Rfc4 (Replication factor C subunit 4) in Rattus norvegicus

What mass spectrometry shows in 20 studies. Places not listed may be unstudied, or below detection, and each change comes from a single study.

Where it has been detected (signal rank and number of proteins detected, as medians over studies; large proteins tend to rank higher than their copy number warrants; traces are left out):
- R28 cells [rank 990 of 4200 (1 study)]
- heart primordium [rank 1300 of 7200 (1 study)]
- primitive heart tube [rank 1900 of 7100 (1 study)]
- astrocytes [rank 1400 of 3700 (1 study)]
- INS-1 cells [rank 1800 of 5000 (1 study)]
- INS-1E cells [rank 2200 of 6300 (2 studies, 1500 to 2900)]
- thymus [rank 2000 of 3800 (1 study)]
- PC12 cells [rank 2100 of 3700 (2 studies, 2000 to 2200)]
- RCS cells [rank 2000 of 3400 (1 study)]
- cultured neuronal cells [rank 3300 of 6300 (1 study)]
- spermatids [rank 2800 of 4200 (1 study)]
- cardiomyocytes [rank 2700 of 4000 (1 study)]
- glomerulus [rank 3600 of 6200 (1 study)]
- testis [rank 3500 of 5600 (1 study)]
- neurointermediate lobe of pituitary [rank 4200 of 7800 (1 study)]
- NR8383 cells [rank 3800 of 6000 (1 study)]

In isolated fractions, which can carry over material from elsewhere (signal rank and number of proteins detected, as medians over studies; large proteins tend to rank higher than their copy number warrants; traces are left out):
- INS-1E cells, membranes [rank 1800 of 9300 (1 study)]

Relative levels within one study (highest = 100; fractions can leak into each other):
- fractions of INS-1E cells: membranes 100, whole 57, nucleus 52, cytoplasm 36

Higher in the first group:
- Tbx18 transduction vs GFP transduction, in neonatal rat ventricular myocytes in culture: 1.4-fold (n=5)

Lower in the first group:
- angiotumoroid (tumor cells plus microvascular fragments) vs tumor cell spheroid, in angiotumoroids of primary rat breast tumor cells co-cultured with adipose-derived microvascular fragments in low-attachment culture vs spheroids of primary rat breast tumor cells grown in low-attachment culture: 3.8-fold (n=4)

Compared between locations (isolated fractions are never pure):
- defect callus with scaffold vs contralateral bone, non-diabetic rats, 21 days, in femoral bone tissue of rats: 1.6-fold lower (n=4)
- defect callus with scaffold vs contralateral bone, diabetic rats, 21 days, in femoral bone tissue of rats: 1.8-fold lower (n=4)
- cytoplasm vs total lysate, in Rattus norvegicus INS-1E cells: 2-fold lower (n=3)